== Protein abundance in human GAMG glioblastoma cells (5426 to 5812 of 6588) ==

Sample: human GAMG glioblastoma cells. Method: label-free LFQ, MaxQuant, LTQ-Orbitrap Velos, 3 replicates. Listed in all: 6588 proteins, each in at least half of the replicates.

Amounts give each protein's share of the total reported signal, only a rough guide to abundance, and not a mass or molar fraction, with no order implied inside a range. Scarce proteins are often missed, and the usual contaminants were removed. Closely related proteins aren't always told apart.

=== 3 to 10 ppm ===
- ABCB1 [P08183]
- ABHD5 [Q8WTS1]
- ABHD6 [Q9BV23]
- ADARB1 [P78563]
- AFG2B [Q9BVQ7]
- AGGF1 [Q8N302]
- AGTPBP1 [Q9UPW5]
- ALDH3B1 [P43353]
- ALKBH3 [Q96Q83]
- ALKBH6 [Q3KRA9]
- ALKBH7 [Q9BT30]
- AMPD3 [Q01432]
- ANAPC10 [Q9UM13]
- ANKRD11 [Q6UB99]
- ANKRD50 [Q9ULJ7]
- AP1G2 [O75843]
- AP1M2 [Q9Y6Q5]
- APBB1IP [Q7Z5R6]
- APOE [P02649]
- APTX [Q7Z2E3]
- ARHGEF10L [Q9HCE6]
- ARHGEF11 [O15085]
- ARMC1 [Q9NVT9]
- ARPIN [Q7Z6K5]
- ARSB [P15848]
- ARSD [P51689]
- ASCC1 [Q8N9N2]
- ASF1B [Q9NVP2]
- ATF2 [P15336]
- ATF7IP [Q6VMQ6]
- ATP6V0A2 [Q9Y487]
- B4DWA9 – cDNA FLJ57214, highly similar to TBC1 domain family member 22A
- B4GAT1 [O43505]
- BAD [Q92934]
- BAG1 [Q99933]
- BAK1 [Q16611]
- BAP1 [Q92560]
- BCAM [P50895]
- BCAS3 [Q9H6U6]
- BIN3 [Q9NQY0]
- BMP2K [Q9NSY1]
- BRD8 [Q9H0E9]
- BTN3A3/BTN3A1 [O00478]
- BUD13 [Q9BRD0]
- C19orf53 [Q9UNZ5]
- C1orf198 [Q9H425]
- C1orf52 [Q8N6N3]
- C3 [P01024]
- C3orf33 [Q6P1S2]
- CA13 [Q8N1Q1]
- CABIN1 [Q9Y6J0]
- CAMK4 [Q16566]
- CAPRIN2 [Q6IMN6]
- CASKIN2 [Q8WXE0]
- CBLB [Q13191]
- CCDC186 [Q7Z3E2]
- CCDC86 [Q9H6F5]
- CCNYL1 [Q8N7R7]
- CDCA2 [Q69YH5]
- CDCA3 [Q99618]
- CDH13 [P55290]
- CDK13 [Q14004]
- CDKN1B [P46527]
- CDYL [Q9Y232]
- CENPE [Q02224]
- CENPI [Q92674]
- CENPK [Q9BS16]
- CENPU [Q71F23]
- CEP290 [O15078]
- CEP43 [O95684]
- CHEK1 [O14757]
- CIAO2A [Q9H5X1]
- CLASRP [Q8N2M8]
- CLEC16A [Q2KHT3]
- CLOCK [O15516]
- CMTR2 [Q8IYT2]
- CNOT11 [Q9UKZ1]
- CNOT6 [Q9ULM6]
- COA1 [Q9GZY4]
- COBLL1 [Q53SF7]
- COL5A2 [P05997]
- COMMD5 [Q9GZQ3]
- COQ3 [Q9NZJ6]
- COQ6 [Q9Y2Z9]
- COX16 [Q9P0S2]
- CPNE8 [Q86YQ8]
- CPQ [Q9Y646]
- CRABP2 [P29373]
- CRIPT [Q9P021]
- CSNK1G1 [Q9HCP0]
- CTSZ [Q9UBR2]
- CTU1 [Q7Z7A3]
- CTU2 [Q2VPK5]
- CYTH1 [Q15438]
- CYTH2 [Q99418]
- D2HGDH [Q8N465]
- DCAF6 [Q58WW2]
- DCLK1 [O15075]
- DDA1 [Q9BW61]
- DDX19B [Q9UMR2]
- DDX59 [Q5T1V6]
- DDX60L [Q5H9U9]
- DECR2 [Q9NUI1]
- DHRS1 [Q96LJ7]
- DHX32 [Q7L7V1]
- DIAPH3 [Q9NSV4]
- DIP2A [Q14689]
- DIS3L [Q8TF46]
- DNAJB14 [Q8TBM8]
- DNAJC17 [Q9NVM6]
- DNAL1 [Q4LDG9]
- DNMT3A [Q9Y6K1]
- DNPH1 [O43598]
- DOCK3 [Q8IZD9]
- DPCD [Q9BVM2]
- DPH1 [Q9BZG8]
- DPH2 [Q9BQC3]
- DPM3 [Q9P2X0]
- DUS2 [Q9NX74]
- EBF3 [Q9H4W6]
- EDEM1 [Q92611]
- EDRF1 [Q3B7T1]
- EFHD1 [Q9BUP0]
- EHHADH [Q08426]
- EIF1AD [Q8N9N8]
- EIF4EBP1 [Q13541]
- ELL [P55199]
- ENDOG [Q14249]
- ENOSF1 [Q7L5Y1]
- EVI5 [O60447]
- EXOSC4 [Q9NPD3]
- FAAP100 [Q0VG06]
- FAM111B [Q6SJ93]
- FAM83D [Q9H4H8]
- FAM83H [Q6ZRV2]
- FASTKD1/GTPBP3 [Q53R41]
- FERRY3 [Q9NQ89]
- FGD3 [Q5JSP0]
- FGF2 [P09038]
- FHIP2B [Q86V87]
- FKTN [O75072]
- FOXO3 [O43524]
- FOXP1 [Q9H334]
- GATC [O43716]
- GCFC2 [P16383]
- GDA [Q9Y2T3]
- GHDC [Q8N2G8]
- GMEB1 [Q9Y692]
- GMNN [O75496]
- GOLGA7 [Q7Z5G4]
- GORASP1 [Q9BQQ3]
- GPATCH1 [Q9BRR8]
- GPN3 [Q9UHW5]
- GRAMD4 [Q6IC98]
- GTF2A2 [P52657]
- H1-3 [P16402]
- HACD1 [B0YJ81]
- HAUS2 [Q9NVX0]
- HAUS5 [O94927]
- HAUS6 [Q7Z4H7]
- hCG_2043597 [B3KNS4]
- HIRIP3 [Q9BW71]
- HLA-DPA1 [P20036]
- HMBOX1 [Q6NT76]
- HOMER1 [Q86YM7]
- HOMER2 [Q9NSB8]
- HOOK1 [Q9UJC3]
- HSF1 [Q00613]
- HSPA2 [P54652]
- IFI30 [P13284]
- IFIT2 [P09913]
- IFT22 [Q9H7X7]
- INCENP [Q9NQS7]
- INPP5A [Q14642]
- INTS11 [Q5TA45]
- INTS5 [Q6P9B9]
- IRAK1 [P51617]
- ITPR1 [Q14643]
- IVNS1ABP [Q9Y6Y0]
- JAG1 [P78504]
- KALRN [O60229]
- KBTBD2 [Q8IY47]
- KBTBD7 [Q8WVZ9]
- KCTD18 [Q6PI47]
- KCTD5 [Q9NXV2]
- KDM3A [Q9Y4C1]
- KHDRBS3 [O75525]
- KHNYN [O15037]
- KIFC1 [Q9BW19]
- KLHDC4 [Q8TBB5]
- KLHL22 [Q53GT1]
- LARP6 [Q9BRS8]
- LATS1 [O95835]
- LDAH [Q9H6V9]
- LGALS8 [O00214]
- LMBR1 [Q8WVP7]
- LPIN3 [Q9BQK8]
- LRIF1 [Q5T3J3]
- LSR [Q86X29]
- LYRM4 [Q9HD34]
- MAEA [Q7L5Y9]
- MAP2K7 [O14733]
- MAP4K3 [Q8IVH8]
- MAP7 [Q14244]
- MAP9 [Q49MG5]
- MBD1 [Q9UIS9]
- METTL9 [Q9H1A3]
- MICU1 [Q9BPX6]
- MIDEAS [Q6PJG2]
- MIS12 [Q9H081]
- MND1 [Q9BWT6]
- MOSPD1 [Q9UJG1]
- MRPL18 [Q9H0U6]
- MSRB3 [Q8IXL7]
- MT-CO3 [P00414]
- MTARC1 [Q5VT66]
- MTG2 [Q9H4K7]
- MTO1 [Q9Y2Z2]
- MTUS1 [Q9ULD2]
- MVB12A [Q96EY5]
- NAF1 [Q96HR8]
- NCF2 [P19878]
- NDOR1 [Q9UHB4]
- NDRG2 [Q9UN36]
- NDUFAF3 [Q9BU61]
- NDUFAF5 [Q5TEU4]
- NDUFAF6 [Q330K2]
- NFKBIB [Q15653]
- NFKBIE [O00221]
- NRP2 [O60462]
- NUP42 [O15504]
- NUSAP1 [Q9BXS6]
- OASL [Q15646]
- ORMDL2 [Q53FV1]
- OSTM1 [Q86WC4]
- OXNAD1 [Q96HP4]
- P3H3 [Q8IVL6]
- PACSIN1 [Q9BY11]
- PALD1 [Q9ULE6]
- PANK3 [Q9H999]
- PAPOLG [Q9BWT3]
- PARP2 [Q9UGN5]
- PAXIP1 [Q6ZW49]
- PCGF5 [Q86SE9]
- PDF [Q9HBH1]
- PDK2 [Q15119]
- PEX7 [O00628]
- PI4KB [Q9UBF8]
- PIK3CD [O00329]
- PISD [Q9UG56]
- PKP4 [Q99569]
- PLEKHA3 [Q9HB20]
- PLPP3 [O14495]
- PLXNA2 [O75051]
- PLXNA3 [P51805]
- PNKP [Q96T60]
- PNMA2 [Q9UL42]
- POLD3 [Q15054]
- POLE3 [Q9NRF9]
- POLR1G [O15446]
- POLR2J/POLR2J2/POLR2J3 [P52435]
- POLR3E [Q9NVU0]
- POMT1 [Q9Y6A1]
- POP7 [O75817]
- PPIP5K1 [Q6PFW1]
- PPP2R5B [Q15173]
- PPP3CB [P16298]
- PPP4R3B [Q5MIZ7]
- PRCC [Q92733]
- PRKAR1B [P31321]
- PRMT7 [Q9NVM4]
- PRR14L [Q5THK1]
- PUS3 [Q9BZE2]
- Q6ZNF7 – cDNA FLJ16146 fis, clone BRAMY2040159, highly similar to Homo sapiens MRIP-1 mRNA
- QNG1 [Q5T6V5]
- R3HDM4 [Q96D70]
- RAD18 [Q9NS91]
- RAD54L2 [Q9Y4B4]
- RAI1 [Q7Z5J4]
- RALGAPA2 [Q2PPJ7]
- RBKS [Q9H477]
- RBM7 [Q9Y580]
- RBMS2 [Q15434]
- RECQL5 [O94762]
- RFLNB [Q8N5W9]
- RGL2 [O15211]
- RIN1 [Q13671]
- RNF220 [Q5VTB9]
- RNF7 [Q9UBF6]
- RNPC3 [Q96LT9]
- ROMO1 [P60602]
- ROR1 [Q01973]
- RP5-1042K10.7-008 [B7ZB91]
- RPS19BP1 [Q86WX3]
- RPUSD2 [Q8IZ73]
- RUNX2 [Q13950]
- RXRA/RXRG [P19793]
- SCAMP4 [Q969E2]
- SCO1 [O75880]
- SDR39U1 [Q9NRG7]
- SELENON [Q9NZV5]
- SELENOO [Q9BVL4]
- SERPINE2 [P07093]
- SESN2 [P58004]
- SFR1 [Q86XK3]
- SGMS1 [Q86VZ5]
- SH2D4A [Q9H788]
- SHQ1 [Q6PI26]
- SIK3 [Q9Y2K2]
- SIPA1L1 [O43166]
- SLAIN2 [Q9P270]
- SLC12A7 [Q9Y666]
- SLC23A2 [Q9UGH3]
- SLC27A3 [Q5K4L6]
- SLC38A1 [Q9H2H9]
- SLC38A10 [Q9HBR0]
- SLC39A10 [Q9ULF5]
- SLC5A6 [Q9Y289]
- SLC6A9 [P48067]
- SLC7A11 [Q9UPY5]
- SMYD2 [Q9NRG4]
- SNIP1 [Q8TAD8]
- SNX13 [Q9Y5W8]
- SORBS1 [Q9BX66]
- STAMBPL1 [Q96FJ0]
- STRADA [Q7RTN6]
- STX5 [Q13190]
- SUFU [Q9UMX1]
- SUPT7L [O94864]
- SURF2 [Q15527]
- TADA2B [Q86TJ2]
- TAF5 [Q15542]
- TANC1 [Q9C0D5]
- TARBP1 [Q13395]
- TBC1D1 [Q86TI0]
- TBCC [Q15814]
- TBPL1 [P62380]
- TDP2 [O95551]
- TEAD1 [P28347]
- TEP1 [Q99973]
- TFAP2A [P05549]
- TGFB1 [P01137]
- THEMIS2 [Q5TEJ8]
- TIMM8B [Q9Y5J9]
- TINAGL1 [Q9GZM7]
- TM2D3 [Q9BRN9]
- TM7SF2 [O76062]
- TMEM126A [Q9H061]
- TMEM131 [Q92545]
- TMEM161A [Q9NX61]
- TMEM51 [Q9NW97]
- TOE1 [Q96GM8]
- TONSL [Q96HA7]
- TOP3B [O95985]
- TRIT1 [Q9H3H1]
- TSEN54 [Q7Z6J9]
- TSPAN14 [Q8NG11]
- TSSC4 [Q9Y5U2]
- TSTD2 [Q5T7W7]
- TTC21B [Q7Z4L5]
- TTC7B [Q86TV6]
- TTF1 [Q15361]
- TUBE1 [Q9UJT0]
- TUBGCP5 [Q96RT8]
- TUT1 [Q9H6E5]
- TXNIP [Q9H3M7]
- TXNL4B [Q9NX01]
- UBE2F [Q969M7]
- UBE2J2 [Q8N2K1]
- UBR3 [Q6ZT12]
- USP33 [Q8TEY7]
- USP54 [Q70EL1]
- VAMP8 [Q9BV40]
- VPS37A [Q8NEZ2]
- VTI1A [Q96AJ9]
- VTI1B [Q9UEU0]
- WAC [Q9BTA9]
- WDR37 [Q9Y2I8]
- WDR73 [Q6P4I2]
- YOD1 [Q5VVQ6]
- ZBTB33 [Q86T24]
- ZC3H13 [Q5T200]
- ZC3HAV1L [Q96H79]
- ZFYVE26 [Q68DK2]
- ZHX2 [Q9Y6X8]
- ZMIZ1 [Q9ULJ6]
- ZSWIM8 [A7E2V4]